## BT_1311 RNA polymerase sigma factor rpoD (Sigma-A) in Bacteroides thetaiotaomicron

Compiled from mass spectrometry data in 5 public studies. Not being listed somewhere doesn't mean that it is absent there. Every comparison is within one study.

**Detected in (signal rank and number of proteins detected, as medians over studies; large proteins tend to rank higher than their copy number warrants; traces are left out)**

cultured cells (Bacteroides thetaiotaomicron with Agathobacter rectalis)  rank 330 of 2000 (1 study)
cultured cells  rank 550 of 1900 (4 studies, 380 to 670)

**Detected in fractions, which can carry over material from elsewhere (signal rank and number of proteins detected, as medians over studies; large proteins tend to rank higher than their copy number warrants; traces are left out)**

cultured cells, membranes  rank 530 of 3200 (1 study)

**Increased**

BT1221 (G6PDH) deletion vs wild type — whole cells of Bacteroides thetaiotaomicron VPI-5482 — 2.1× (n=6)
rokA (glucokinase) deletion vs wild type — whole cells of Bacteroides thetaiotaomicron VPI-5482 — 2.4× (n=5)